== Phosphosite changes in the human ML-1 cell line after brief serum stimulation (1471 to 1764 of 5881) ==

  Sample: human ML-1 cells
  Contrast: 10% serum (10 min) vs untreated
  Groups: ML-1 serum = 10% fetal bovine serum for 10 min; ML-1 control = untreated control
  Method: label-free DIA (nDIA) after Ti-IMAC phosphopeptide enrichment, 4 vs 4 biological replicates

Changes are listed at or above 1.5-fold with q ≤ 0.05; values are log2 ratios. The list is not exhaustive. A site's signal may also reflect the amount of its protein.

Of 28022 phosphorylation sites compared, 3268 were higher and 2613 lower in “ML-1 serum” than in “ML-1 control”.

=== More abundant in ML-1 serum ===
Perilipin-3 (PLIN3 S167) [O60664]: +3.1, 4/4 agree; Solute carrier family 12 member 7 (SLC12A7 T982) [Q9Y666]: +3.1, 4/4 agree; Leucine-rich repeat and calponin homology domain-containing protein 4 (LRCH4 S521) [O75427]: +3.1, 4/4 agree; Nuclear pore complex protein Nup153 (NUP153 S529) [P49790]: +3.1, 4/4 agree; Jupiter microtubule associated homolog 2 (JPT2 S45) [Q9H910]: +3.1, 4/4 agree; FK506-binding protein 15 (FKBP15 T1146) [Q5T1M5]: +3.1, 4/4 agree; La-related protein 1 (LARP1 S1089) [Q6PKG0]: +3.1, 4/4 agree; Rho GTPase-activating protein 5 (ARHGAP5 S590) [Q13017]: +3.1, 4/4 agree; Mitotic spindle assembly checkpoint protein MAD2A (MAD2L1 S195) [Q13257]: +3.1, 4/4 agree; Unconventional myosin-Ie (MYO1E Y941) [Q12965]: +3.1, 4/4 agree; ERBB receptor feedback inhibitor 1 (ERRFI1 Y395) [Q9UJM3]: +3.1, 4/4 agree; ADP-ribosylation factor GTPase-activating protein 3 (ARFGAP3 S451) [Q9NP61]: +3.1, 4/4 agree; Zinc finger and BTB domain-containing protein 2 (ZBTB2 S178) [Q8N680]: +3.1, 4/4 agree; Protein Wiz (WIZ S1146) [O95785]: +3.1, 4/4 agree; Phosphatase and actin regulator 4 (PHACTR4 S339) [Q8IZ21]: +3.1, 4/4 agree; Kin of IRRE-like protein 1 (KIRREL1 Y625) [Q96J84]: +3.0, 4/4 agree; Partitioning defective 3 homolog (PARD3 S474) [Q8TEW0]: +3.0, 4/4 agree; PCNA-associated factor (PCLAF S28) [Q15004]: +3.0, 4/4 agree; Regulatory-associated protein of mTOR (RPTOR S719) [Q8N122]: +3.0, 4/4 agree; Bromodomain-containing protein 3 (BRD3 T15) [Q15059]: +3.0, 4/4 agree; Protein dispatched homolog 2 (DISP2 S1205) [A7MBM2]: +3.0, 4/4 agree; Transcription factor JunD (JUND T116) [P17535]: +3.0, 4/4 agree; DISP complex protein LRCH3 (LRCH3 Y595) [Q96II8]: +3.0, 4/4 agree; Axin-1 (AXIN1 S579) [O15169]: +3.0, 4/4 agree; MAP7 domain-containing protein 2 (MAP7D2 S186) [Q96T17]: +3.0, 4/4 agree.
Insulin receptor substrate 2 (IRS2 S346) [Q9Y4H2]: +3.0, 4/4 agree; Endoplasmic reticulum junction formation protein lunapark (LNPK S194) [Q9C0E8]: +3.0, 4/4 agree; RNA-binding protein FXR2 (FXR2 S506) [P51116]: +3.0, 4/4 agree; FMR1-interacting protein NUFIP2 (NUFIP2 S586) [Q7Z417]: +3.0, 4/4 agree; Signal-induced proliferation-associated 1-like protein 3 (SIPA1L3 S1382) [O60292]: +3.0, 4/4 agree; Pericentriolar material 1 protein (PCM1 S1318) [Q15154]: +3.0, 4/4 agree; MRN complex-interacting protein (MRNIP S217) [Q6NTE8]: +3.0, 4/4 agree; Forkhead box protein O1 (FOXO1 S276) [Q12778]: +3.0, 4/4 agree; Transcriptional coactivator YAP1 (YAP1 T77) [P46937]: +3.0, 4/4 agree; Inactive rhomboid protein 2 (RHBDF2 S28) [Q6PJF5]: +3.0, 4/4 agree; S phase cyclin A-associated protein in the endoplasmic reticulum (SCAPER S200) [Q9BY12]: +3.0, 4/4 agree; Phenylalanine--tRNA ligase alpha subunit (FARSA T190) [Q9Y285]: +3.0, 4/4 agree; Arfaptin-2 (ARFIP2 S72) [P53365]: +3.0, 4/4 agree; Protein Mdm4 (MDM4 S340) [O15151]: +3.0, 4/4 agree; Rho family-interacting cell polarization regulator 2 (RIPOR2 T572) [Q9Y4F9]: +3.0, 4/4 agree; Trinucleotide repeat-containing gene 6B protein (TNRC6B S1612) [Q9UPQ9]: +3.0, 4/4 agree; Protein tyrosine phosphatase domain-containing protein 1 (PTPDC1 S547) [A2A3K4]: +3.0, 4/4 agree; MAP7 domain-containing protein 3 (MAP7D3 S524) [Q8IWC1]: +3.0, 4/4 agree; Solute carrier family 12 member 6 (SLC12A6 S96) [Q9UHW9]: +3.0, 4/4 agree; E3 ubiquitin-protein ligase UBR4 (UBR4 S3860) [Q5T4S7]: +3.0, 4/4 agree; Forkhead box protein O3B (FOXO3B T117) [A0A2Z4LIS9]: +3.0, 4/4 agree; Hyccin 2 (HYCC2 S508) [Q8IXS8]: +3.0, 4/4 agree; WD repeat-containing protein 47 (WDR47 S289) [O94967]: +3.0, 4/4 agree; Ephrin-B1 (EFNB1 S338) [P98172]: +3.0, 4/4 agree; Leucine-rich repeat and calponin homology domain-containing protein 2 (LRCH2 S521) [Q5VUJ6]: +3.0, 4/4 agree.
DnaJ homolog subfamily C member 21 (DNAJC21 S511) [Q5F1R6]: +3.0, 4/4 agree; Regulator of G-protein signaling 10 (RGS10 S16) [O43665]: +3.0, 4/4 agree; Retinoblastoma-associated protein (RB1 S834) [P06400]: +3.0, 4/4 agree; Membrane-associated phosphatidylinositol transfer protein 2 (PITPNM2 S1298) [Q9BZ72]: +2.9, 4/4 agree; Spermatogenesis-associated serine-rich protein 2 (SPATS2 S219) [Q86XZ4]: +2.9, 4/4 agree; Serine/threonine-protein kinase DCLK2 (DCLK2 S320) [Q8N568]: +2.9, 4/4 agree; Lysine-specific demethylase 3B (KDM3B S779) [Q7LBC6]: +2.9, 4/4 agree; Tubulin beta-4B chain (TUBB4B T149) [P68371]: +2.9, 4/4 agree; Zinc finger MYM-type protein 4 (ZMYM4 S1181) [Q5VZL5]: +2.9, 4/4 agree; MORC family CW-type zinc finger protein 3 (MORC3 S560) [Q14149]: +2.9, 4/4 agree; Rho GTPase-activating protein 39 (ARHGAP39 Y387) [Q9C0H5]: +2.9, 4/4 agree; Protein Shroom2 (SHROOM2 S195) [Q13796]: +2.9, 4/4 agree; AT-rich interactive domain-containing protein 4B (ARID4B S666) [Q4LE39]: +2.9, 4/4 agree; Phospholipid transfer protein C2CD2L (C2CD2L S674) [O14523]: +2.9, 4/4 agree; Ras-related protein Rab-23 (RAB23 T184) [Q9ULC3]: +2.9, 4/4 agree; Transient receptor potential cation channel subfamily M member 4 (TRPM4 S1103) [Q8TD43]: +2.9, 4/4 agree; TMF-regulated nuclear protein 1 (TRNP1 S121) [Q6NT89]: +2.9, 4/4 agree; pre-mRNA 3' end processing protein WDR33 (WDR33 T907) [Q9C0J8]: +2.9, 4/4 agree; Zinc finger protein 503 (ZNF503 T99) [Q96F45]: +2.9, 4/4 agree; NSFL1 cofactor p47 (NSFL1C S176) [Q9UNZ2]: +2.9, 4/4 agree; Leucine-rich repeat flightless-interacting protein 1 (LRRFIP1 S300) [Q32MZ4]: +2.9, 4/4 agree; TOM1-like protein 2 (TOM1L2 T401) [Q6ZVM7]: +2.9, 4/4 agree; DENN domain-containing protein 4C (DENND4C S909) [Q5VZ89]: +2.9, 4/4 agree; CRACD-like protein (CRACDL S808) [Q6NV74]: +2.9, 4/4 agree; Protein kinase C delta type (PRKCD S130) [Q05655]: +2.9, 4/4 agree.
Nucleolar and spindle-associated protein 1 (NUSAP1 S255) [Q9BXS6]: +2.9, 4/4 agree; Sorbin and SH3 domain-containing protein 1 (SORBS1 S326) [Q9BX66]: +2.9, 4/4 agree; Fanconi anemia group M protein (FANCM S1322) [Q8IYD8]: +2.9, 4/4 agree; Caspase activity and apoptosis inhibitor 1 (CAAP1 T90) [Q9H8G2]: +2.9, 4/4 agree; Homeobox protein cut-like 1 (CUX1 S1215) [P39880]: +2.9, 4/4 agree; Phosphatidylserine lipase ABHD16A (ABHD16A T32) [O95870]: +2.9, 4/4 agree; Enkurin domain-containing protein 1 (ENKD1 S311) [Q9H0I2]: +2.9, 4/4 agree; TBC1 domain family member 16 (TBC1D16 S103) [Q8TBP0]: +2.9, 4/4 agree; Protein scribble homolog (SCRIB S1223) [Q14160]: +2.9, 4/4 agree; Mediator of RNA polymerase II transcription subunit 12 (MED12 S2163) [Q93074]: +2.9, 4/4 agree; Disks large homolog 5 (DLG5 S1075) [Q8TDM6]: +2.9, 4/4 agree; E3 ubiquitin-protein ligase RNF10 (RNF10 S128) [Q8N5U6]: +2.9, 4/4 agree; DnaJ homolog subfamily B member 2 (DNAJB2 S158) [P25686]: +2.9, 4/4 agree; CLIP-associating protein 1 (CLASP1 S280) [Q7Z460]: +2.9, 4/4 agree; Nuclear pore complex protein Nup214 (NUP214 T533) [P35658]: +2.9, 4/4 agree; U2 snRNP-associated SURP motif-containing protein (U2SURP S63) [O15042]: +2.9, 4/4 agree; Survival motor neuron protein (SMN1 T85) [Q16637]: +2.9, 4/4 agree; Zinc finger protein 687 (ZNF687 S140) [Q8N1G0]: +2.9, 4/4 agree; PHD finger protein 20-like protein 1 (PHF20L1 T420) [A8MW92]: +2.8, 4/4 agree; PRKC apoptosis WT1 regulator protein (PAWR S228) [Q96IZ0]: +2.8, 4/4 agree; Ubiquitin carboxyl-terminal hydrolase 15 (USP15 Y580) [Q9Y4E8]: +2.8, 4/4 agree; Transcription initiation factor TFIID subunit 9 (TAF9 S149) [Q16594]: +2.8, 4/4 agree; Ras-associated and pleckstrin homology domains-containing protein 1 (RAPH1 T874) [Q70E73]: +2.8, 4/4 agree; Optineurin (OPTN S206) [Q96CV9]: +2.8, 4/4 agree; Ubiquitin carboxyl-terminal hydrolase 37 (USP37 S210) [Q86T82]: +2.8, 4/4 agree.
Serine/threonine-protein kinase N2 (PKN2 S29) [Q16513]: +2.8, 4/4 agree; Histone-lysine N-methyltransferase SETD1B (SETD1B T276) [Q9UPS6]: +2.8, 4/4 agree; Histone-lysine N-methyltransferase SETD1A (SETD1A T1088) [O15047]: +2.8, 4/4 agree; Neuroblast differentiation-associated protein AHNAK (AHNAK S698) [Q09666]: +2.8, 4/4 agree; Pre-mRNA cleavage complex 2 protein Pcf11 (PCF11 T785) [O94913]: +2.8, 4/4 agree; Talin-1 (TLN1 S2279) [Q9Y490]: +2.8, 4/4 agree; Two pore channel protein 1 (TPCN1 S795) [Q9ULQ1]: +2.8, 4/4 agree; Coiled-coil domain-containing protein 6 (CCDC6 S351) [Q16204]: +2.8, 4/4 agree; A-kinase anchor protein 13 (AKAP13 S2699) [Q12802]: +2.8, 4/4 agree; C-myc promoter-binding protein (DENND4A S1256) [Q7Z401]: +2.8, 4/4 agree; (E3-independent) E2 ubiquitin-conjugating enzyme (UBE2O S399) [Q9C0C9]: +2.8, 4/4 agree; Apoptotic chromatin condensation inducer in the nucleus (ACIN1 S863) [Q9UKV3]: +2.8, 4/4 agree; Nuclear receptor corepressor 1 (NCOR1 S1450) [O75376]: +2.8, 4/4 agree; BET1-like protein (BET1L S37) [Q9NYM9]: +2.8, 4/4 agree; Nuclear mitotic apparatus protein 1 (NUMA1 S1887) [Q14980]: +2.8, 4/4 agree; Epidermal growth factor receptor kinase substrate 8-like protein 2 (EPS8L2 S197) [Q9H6S3]: +2.8, 4/4 agree; RUN domain-containing protein 1 (RUNDC1 S497) [Q96C34]: +2.8, 4/4 agree; Transcription factor SPT20 homolog (SUPT20H S509) [Q8NEM7]: +2.8, 4/4 agree; Ankycorbin (RAI14 S512) [Q9P0K7]: +2.8, 4/4 agree; Arf-GAP with GTPase, ANK repeat and PH domain-containing protein 1 (AGAP1 S605) [Q9UPQ3]: +2.8, 4/4 agree; Utrophin (UTRN S2213) [P46939]: +2.8, 4/4 agree; NHS-like protein 2 (NHSL2 S1194) [Q5HYW2]: +2.8, 4/4 agree; Tetraspanin-10 (TSPAN10 S341) [Q9H1Z9]: +2.8, 4/4 agree; Chromobox protein homolog 7 (CBX7 S86) [O95931]: +2.8, 4/4 agree; Palmitoyltransferase ZDHHC8 (ZDHHC8 Y685) [Q9ULC8]: +2.8, 4/4 agree.
Rho guanine nucleotide exchange factor 12 (ARHGEF12 T703) [Q9NZN5]: +2.8, 4/4 agree; NHS-like protein 2 (NHSL2 S262) [Q5HYW2]: +2.8, 4/4 agree; Synaptopodin (SYNPO T406) [Q8N3V7]: +2.8, 4/4 agree; Bromodomain adjacent to zinc finger domain protein 2B (BAZ2B T549) [Q9UIF8]: +2.8, 4/4 agree; DNA (cytosine-5)-methyltransferase 3A (DNMT3A S894) [Q9Y6K1]: +2.8, 4/4 agree; Tensin-1 (TNS1 S974) [Q9HBL0]: +2.8, 4/4 agree; Serine/threonine-protein kinase D1 (PRKD1 S742) [Q15139]: +2.8, 4/4 agree; Telomere-associated protein RIF1 (RIF1 T1473) [Q5UIP0]: +2.8, 4/4 agree; Transcription factor 7-like 1 (TCF7L1 S323) [Q9HCS4]: +2.7, 4/4 agree; GEM-interacting protein (GMIP T660) [Q9P107]: +2.7, 4/4 agree; Protein dispatched homolog 2 (DISP2 S1193) [A7MBM2]: +2.7, 4/4 agree; Huntingtin-interacting protein 1-related protein (HIP1R S1045) [O75146]: +2.7, 4/4 agree; Uncharacterized protein C2orf74 (C2orf74 S146) [A8MZ97]: +2.7, 4/4 agree; Ras-associated and pleckstrin homology domains-containing protein 1 (RAPH1 S996) [Q70E73]: +2.7, 4/4 agree; Peptidyl-prolyl cis-trans isomerase G (PPIG S315) [Q13427]: +2.7, 4/4 agree; General transcription factor IIF subunit 1 (GTF2F1 T427) [P35269]: +2.7, 4/4 agree; NKG2-C type II integral membrane protein (KLRC2 Y59) [P26717]: +2.7, 4/4 agree; Epsin-2 (EPN2 T210) [O95208]: +2.7, 4/4 agree; tRNA dimethylallyltransferase (TRIT1 S431) [Q9H3H1]: +2.7, 4/4 agree; Semaphorin-4B (SEMA4B T780) [Q9NPR2]: +2.7, 4/4 agree; Cell surface hyaluronidase CEMIP2 (CEMIP2 S63) [Q9UHN6]: +2.7, 4/4 agree; E3 ubiquitin-protein ligase CBL-B (CBLB Y763) [Q13191]: +2.7, 4/4 agree.

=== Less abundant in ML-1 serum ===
G protein-regulated inducer of neurite outgrowth 3 (GPRIN3 T581) [Q6ZVF9]: -2.7, 4/4 agree; Ral guanine nucleotide dissociation stimulator-like 3 (RGL3 S555) [Q3MIN7]: -2.7, 4/4 agree; Adenomatous polyposis coli protein (APC S2469) [P25054]: -2.7, 4/4 agree; Rap guanine nucleotide exchange factor 6 (RAPGEF6 S1494) [Q8TEU7]: -2.7, 4/4 agree; B-cell CLL/lymphoma 9 protein (BCL9 S885) [O00512]: -2.7, 4/4 agree; Protein ITPRID2 (ITPRID2 T87) [P28290]: -2.7, 4/4 agree; Son of sevenless homolog 2 (SOS2 S1267) [Q07890]: -2.7, 4/4 agree; Zinc finger protein 282 (ZNF282 S319) [Q9UDV7]: -2.7, 4/4 agree; Protein phosphatase 1 regulatory subunit 7 (PPP1R7 S322) [Q15435]: -2.7, 4/4 agree; Zinc finger protein 40 (HIVEP1 S1368) [P15822]: -2.7, 4/4 agree; Inactive tyrosine-protein kinase PEAK1 (PEAK1 S587) [Q9H792]: -2.7, 4/4 agree; Afadin (AFDN T533) [P55196]: -2.7, 4/4 agree; CDK5 and ABL1 enzyme substrate 2 (CABLES2 S130) [Q9BTV7]: -2.7, 4/4 agree; Small ribosomal subunit protein uS2 (RPSA S2) [P08865]: -2.7, 4/4 agree; Kinesin-like protein KIFC3 (KIFC3 S784) [Q9BVG8]: -2.7, 4/4 agree; Serine/threonine-protein kinase Nek3 (NEK3 S325) [P51956]: -2.7, 4/4 agree; Zinc finger Ran-binding domain-containing protein 2 (ZRANB2 S9) [O95218]: -2.6, 4/4 agree; TRIO and F-actin-binding protein (TRIOBP T1997) [Q9H2D6]: -2.6, 4/4 agree; 60 kDa heat shock protein, mitochondrial (HSPD1 S232) [P10809]: -2.6, 4/4 agree; Tyrosine-protein phosphatase non-receptor type 3 (PTPN3 S322) [P26045]: -2.6, 4/4 agree; Angiomotin (AMOT S823) [Q4VCS5]: -2.6, 4/4 agree; Copine-4 (CPNE4 Y8) [Q96A23]: -2.6, 4/4 agree.
Palmdelphin (PALMD Y267) [Q9NP74]: -2.6, 4/4 agree; Regulator of G-protein signaling 3 (RGS3 S992) [P49796]: -2.6, 4/4 agree; Semaphorin-6B (SEMA6B T709) [Q9H3T3]: -2.6, 4/4 agree; Staphylococcal nuclease domain-containing protein 1 (SND1 S645) [Q7KZF4]: -2.6, 4/4 agree; SRC kinase signaling inhibitor 1 (SRCIN1 Y340) [Q9C0H9]: -2.6, 4/4 agree; Rhotekin (RTKN S543) [Q9BST9]: -2.6, 4/4 agree; SWI/SNF-related matrix-associated actin-dependent regulator of chromatin subfamily A member 4 (SMARCA4 S312) [P51532]: -2.6, 4/4 agree; Voltage-dependent T-type calcium channel subunit alpha-1H (CACNA1H S1099) [O95180]: -2.6, 4/4 agree; Phosphoprotein associated with glycosphingolipid-enriched microdomains 1 (PAG1 S353) [Q9NWQ8]: -2.6, 4/4 agree; Protein FAM171A1 (FAM171A1 T448) [Q5VUB5]: -2.6, 4/4 agree; Adenomatous polyposis coli protein (APC S2368) [P25054]: -2.6, 4/4 agree; Zinc finger protein basonuclin-2 (BNC2 S828) [Q6ZN30]: -2.6, 4/4 agree; Mitogen-activated protein kinase kinase kinase kinase 4 (MAP4K4 S649) [O95819]: -2.6, 4/4 agree; Ras-associated and pleckstrin homology domains-containing protein 1 (RAPH1 S1033) [Q70E73]: -2.6, 4/4 agree; Tetratricopeptide repeat protein 7A (TTC7A S672) [Q9ULT0]: -2.6, 4/4 agree; Cyclic AMP-responsive element-binding protein 5 (CREB5 S402) [Q02930]: -2.6, 4/4 agree; Beta/gamma crystallin domain-containing protein 1 (CRYBG1 S875) [Q9Y4K1]: -2.6, 4/4 agree; Bone morphogenetic protein receptor type-2 (BMPR2 S375) [Q13873]: -2.6, 4/4 agree; RUN and FYVE domain-containing protein 2 (RUFY2 S583) [Q8WXA3]: -2.6, 4/4 agree; Frizzled-6 (FZD6 S683) [O60353]: -2.6, 4/4 agree; Nuclear factor of activated T-cells, cytoplasmic 2 (NFATC2 S363) [Q13469]: -2.6, 4/4 agree; Inactive tyrosine-protein kinase PEAK1 (PEAK1 S981) [Q9H792]: -2.6, 4/4 agree.
Spastin (SPAST S207) [Q9UBP0]: -2.6, 4/4 agree; Adenomatous polyposis coli protein (APC S2473) [P25054]: -2.6, 4/4 agree; FAST kinase domain-containing protein 2, mitochondrial (FASTKD2 S126) [Q9NYY8]: -2.6, 4/4 agree; Phosphatidylinositol 4-kinase alpha (PI4KA S260) [P42356]: -2.6, 4/4 agree; Roquin-1 (RC3H1 S690) [Q5TC82]: -2.5, 4/4 agree; Palmitoyltransferase ZDHHC5 (ZDHHC5 S398) [Q9C0B5]: -2.5, 4/4 agree; Cytochrome b5 type B (CYB5B S108) [O43169]: -2.5, 4/4 agree; Protein AHNAK2 (AHNAK2 S3656) [Q8IVF2]: -2.5, 4/4 agree; Nuclear receptor corepressor 2 (NCOR2 Y91) [Q9Y618]: -2.5, 4/4 agree; Putative Polycomb group protein ASXL2 (ASXL2 S1319) [Q76L83]: -2.5, 4/4 agree; H2.0-like homeobox protein (HLX T96) [Q14774]: -2.5, 4/4 agree; Choline-phosphate cytidylyltransferase B (PCYT1B S335) [Q9Y5K3]: -2.5, 4/4 agree; N-alpha-acetyltransferase 80 (NAA80 S217) [Q93015]: -2.5, 4/4 agree; NAC-alpha domain-containing protein 1 (NACAD S25) [O15069]: -2.5, 4/4 agree; Disabled homolog 2-interacting protein (DAB2IP S992) [Q5VWQ8]: -2.5, 4/4 agree; Bifunctional glutamate/proline--tRNA ligase (EPRS1 S882) [P07814]: -2.5, 4/4 agree; Tensin-1 (TNS1 T1277) [Q9HBL0]: -2.5, 4/4 agree; Nectin-2 (NECTIN2 T459) [Q92692]: -2.5, 4/4 agree; Katanin-interacting protein (KATNIP S758) [O60303]: -2.5, 4/4 agree; Band 4.1-like protein 1 (EPB41L1 S639) [Q9H4G0]: -2.5, 4/4 agree; Microtubule-associated serine/threonine-protein kinase 4 (MAST4 S2442) [O15021]: -2.5, 4/4 agree; Bromodomain-containing protein 8 (BRD8 T77) [Q9H0E9]: -2.5, 4/4 agree.
Sodium channel and clathrin linker 1 (SCLT1 S681) [Q96NL6]: -2.5, 4/4 agree; Pleckstrin homology domain-containing family G member 3 (PLEKHG3 S1079) [A1L390]: -2.5, 4/4 agree; Ras GTPase-activating protein nGAP (RASAL2 S708) [Q9UJF2]: -2.5, 4/4 agree; Serine/threonine-protein kinase SMG1 (SMG1 S1903) [Q96Q15]: -2.5, 4/4 agree; Ragulator complex protein LAMTOR1 (LAMTOR1 S121) [Q6IAA8]: -2.5, 4/4 agree; Mitogen-activated protein kinase kinase kinase 12 (MAP3K12 S555) [Q12852]: -2.5, 4/4 agree; Hyccin 2 (HYCC2 S519) [Q8IXS8]: -2.5, 4/4 agree; Protein AHNAK2 (AHNAK2 S4151) [Q8IVF2]: -2.5, 4/4 agree; Transcription factor JunB (JUNB S251) [P17275]: -2.5, 4/4 agree; Very long chain fatty acid elongase 5 (ELOVL5 T281) [Q9NYP7]: -2.5, 4/4 agree; SH3 domain-containing protein 19 (SH3D19 S151) [Q5HYK7]: -2.5, 4/4 agree; Protocadherin Fat 4 (FAT4 S4650) [Q6V0I7]: -2.5, 4/4 agree; Protein AHNAK2 (AHNAK2 S1511) [Q8IVF2]: -2.5, 4/4 agree; Unconventional myosin-IXa (MYO9A S1230) [B2RTY4]: -2.5, 4/4 agree; Segment polarity protein dishevelled homolog DVL-3 (DVL3 S48) [Q92997]: -2.5, 4/4 agree; Terminal nucleotidyltransferase 4A (TENT4A Y726) [Q5XG87]: -2.5, 4/4 agree; Rho GTPase-activating protein 29 (ARHGAP29 S1175) [Q52LW3]: -2.5, 4/4 agree; PDZ domain-containing protein 8 (PDZD8 S967) [Q8NEN9]: -2.5, 4/4 agree; High mobility group protein HMG-I/HMG-Y (HMGA1 T53) [P17096]: -2.5, 4/4 agree; Serine/threonine-protein kinase A-Raf (ARAF T253) [P10398]: -2.5, 4/4 agree; Zinc finger protein 593 (ZNF593 S98) [O00488]: -2.5, 4/4 agree; Zinc finger and BTB domain-containing protein 2 (ZBTB2 S182) [Q8N680]: -2.5, 4/4 agree.
Tyrosine-protein phosphatase non-receptor type 3 (PTPN3 T376) [P26045]: -2.5, 4/4 agree; Acylglycerol kinase, mitochondrial (AGK S350) [Q53H12]: -2.4, 4/4 agree; Neuroblast differentiation-associated protein AHNAK (AHNAK S4150) [Q09666]: -2.4, 4/4 agree; Neuroblast differentiation-associated protein AHNAK (AHNAK S2600 and/or S2728 and/or S4278) [Q09666]: -2.4, 4/4 agree; Neuroblast differentiation-associated protein AHNAK (AHNAK S2138 and/or S3766 and/or S4022) [Q09666]: -2.4, 4/4 agree; Histone-lysine N-methyltransferase SETD1A (SETD1A Y273) [O15047]: -2.4, 4/4 agree; SWI/SNF-related matrix-associated actin-dependent regulator of chromatin subfamily A member 4 (SMARCA4 T308) [P51532]: -2.4, 4/4 agree; B-cell CLL/lymphoma 9 protein (BCL9 T257) [O00512]: -2.4, 4/4 agree; Amine oxidase [flavin-containing] A (MAOA Y392) [P21397]: -2.4, 4/4 agree; Protein polybromo-1 (PBRM1 S1405) [Q86U86]: -2.4, 4/4 agree; E3 ubiquitin-protein ligase MIB1 (MIB1 T744) [Q86YT6]: -2.4, 4/4 agree; MICAL-like protein 1 (MICALL1 T467) [Q8N3F8]: -2.4, 4/4 agree; Exocyst complex component 8 (EXOC8 S399) [Q8IYI6]: -2.4, 4/4 agree; WD repeat and FYVE domain-containing protein 3 (WDFY3 S3339) [Q8IZQ1]: -2.4, 4/4 agree; Kinesin-like protein KIF13B (KIF13B S1797) [Q9NQT8]: -2.4, 4/4 agree; Afadin (AFDN S1501) [P55196]: -2.4, 4/4 agree; Striated muscle preferentially expressed protein kinase (SPEG S2458) [Q15772]: -2.4, 4/4 agree; Protein PRRC2B (PRRC2B S1843) [Q5JSZ5]: -2.4, 4/4 agree; GRB2-associated-binding protein 1 (GAB1 S401) [Q13480]: -2.4, 4/4 agree; Phospholipid transfer protein C2CD2L (C2CD2L S411) [O14523]: -2.4, 4/4 agree; Kinesin-like protein KIF13B (KIF13B S1497) [Q9NQT8]: -2.4, 4/4 agree; Rapamycin-insensitive companion of mTOR (RICTOR S1235) [Q6R327]: -2.4, 4/4 agree.
Msx2-interacting protein (SPEN S770) [Q96T58]: -2.4, 4/4 agree; MAP3K12-binding inhibitory protein 1 (MBIP S91) [Q9NS73]: -2.4, 4/4 agree; Palmitoyltransferase ZDHHC5 (ZDHHC5 S296) [Q9C0B5]: -2.4, 4/4 agree; TP53-binding protein 1 (TP53BP1 S280) [Q12888]: -2.4, 4/4 agree; Potassium voltage-gated channel subfamily KQT member 5 (KCNQ5 S807) [Q9NR82]: -2.4, 4/4 agree; Multivesicular body subunit 12A (MVB12A S232) [Q96EY5]: -2.4, 4/4 agree; Kinesin-like protein KIF13A (KIF13A S1679) [Q9H1H9]: -2.4, 4/4 agree; Tyrosine-protein kinase Lyn (LYN S11) [P07948]: -2.4, 4/4 agree; Activator of basal transcription 1 (ABT1 S267) [Q9ULW3]: -2.4, 4/4 agree; Protein ITPRID2 (ITPRID2 S923) [P28290]: -2.4, 4/4 agree; Capping protein, Arp2/3 and myosin-I linker protein 2 (CARMIL2 T1404) [Q6F5E8]: -2.4, 4/4 agree; B-cell CLL/lymphoma 9 protein (BCL9 S878) [O00512]: -2.4, 4/4 agree; FAST kinase domain-containing protein 4 (TBRG4 S553) [Q969Z0]: -2.4, 4/4 agree; Septin-11 (SEPTIN11 S9) [Q9NVA2]: -2.4, 4/4 agree; Synaptojanin-2 (SYNJ2 S1124) [O15056]: -2.4, 4/4 agree; Kinase suppressor of Ras 2 (KSR2 T272 and/or T276) [Q6VAB6]: -2.4, 4/4 agree; Homeobox protein cut-like 1 (CUX1 S1069) [P39880]: -2.3, 4/4 agree; CRACD-like protein (CRACDL S609) [Q6NV74]: -2.3, 4/4 agree; Adhesion G protein-coupled receptor L1 (ADGRL1 T1173) [O94910]: -2.3, 4/4 agree; Transmembrane protein 51 (TMEM51 S182) [Q9NW97]: -2.3, 4/4 agree; FERM domain-containing protein 4B (FRMD4B S662) [Q9Y2L6]: -2.3, 4/4 agree; Rho guanine nucleotide exchange factor 25 (ARHGEF25 S556) [Q86VW2]: -2.3, 4/4 agree.
Ankyrin repeat and IBR domain-containing protein 1 (ANKIB1 S911) [Q9P2G1]: -2.3, 4/4 agree; DmX-like protein 1 (DMXL1 S1830) [Q9Y485]: -2.3, 4/4 agree; TBC1 domain family member 5 (TBC1D5 S544) [Q92609]: -2.3, 4/4 agree; Interleukin enhancer-binding factor 3 (ILF3 S840) [Q12906]: -2.3, 4/4 agree; Rho GTPase-activating protein 10 (ARHGAP10 S600) [A1A4S6]: -2.3, 4/4 agree; Abnormal spindle-like microcephaly-associated protein (ASPM S190) [Q8IZT6]: -2.3, 4/4 agree; Src substrate cortactin (CTTN Y334) [Q14247]: -2.3, 4/4 agree; DNA excision repair protein ERCC-5 (ERCC5 T567) [P28715]: -2.3, 4/4 agree; Rho guanine nucleotide exchange factor 18 (ARHGEF18 S1299) [Q6ZSZ5]: -2.3, 4/4 agree; Centrosomal protein of 131 kDa (CEP131 S417) [Q9UPN4]: -2.3, 4/4 agree; Ribosomal protein S6 kinase alpha-3 (RPS6KA3 T365) [P51812]: -2.3, 4/4 agree; Zinc finger CCCH domain-containing protein 13 (ZC3H13 S372) [Q5T200]: -2.3, 4/4 agree; Neuroblast differentiation-associated protein AHNAK (AHNAK S5749) [Q09666]: -2.3, 4/4 agree; Centrosomal protein of 131 kDa (CEP131 S120) [Q9UPN4]: -2.3, 4/4 agree; SH3 and multiple ankyrin repeat domains protein 3 (SHANK3 S1585) [Q9BYB0]: -2.3, 4/4 agree.